Title: PF3D7_1331800, 60S ribosomal protein L23, putative, Plasmodium falciparum

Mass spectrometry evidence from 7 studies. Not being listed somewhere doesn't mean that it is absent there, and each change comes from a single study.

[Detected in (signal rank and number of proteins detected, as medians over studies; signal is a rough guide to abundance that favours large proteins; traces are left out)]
  gametocytes  #130 of 4300 (1 study)
  cultured cells  #120 of 3500 (3 studies, 100 to 520)
  asexual blood stage (Plasmodium falciparum with Homo sapiens)  #210 of 5900 (1 study)
  cultured cells (Plasmodium falciparum with Homo sapiens)  #1200 of 2500 (1 study)

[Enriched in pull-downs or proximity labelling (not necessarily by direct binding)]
  PHD2-GFP pull-down vs control beads — GFP-trap pull-downs from nuclear extract of mixed-stage asexual Plasmodium falciparum 3D7 parasites — 2.5× (n=4)
  TAF1/BDP5-GFP pull-down vs control beads — GFP-trap pull-downs from nuclear extract of mixed-stage asexual Plasmodium falciparum 3D7 parasites — 2.5× (n=4)
  PF3D7_0306100-GFP pull-down vs control beads — GFP-trap pull-downs from nuclear extract of mixed-stage asexual Plasmodium falciparum 3D7 parasites — 3.1× (n=4)
  PF3D7_1225200-GFP pull-down vs control beads — GFP-trap pull-downs from nuclear extract of mixed-stage asexual Plasmodium falciparum 3D7 parasites — 2.1× (n=4)
  BDP2-HA pull-down vs control beads — anti-HA pull-downs from nuclear extract of mixed-stage asexual Plasmodium falciparum 3D7 parasites — 2.2× (n=4)
  PfSAMS-GFP-BirA pull-down vs wild-type NF54 control pull-down — streptavidin pull-downs from schizont-stage Plasmodium falciparum NF54 parasites cultured in human erythrocytes — 2.4× (n=3)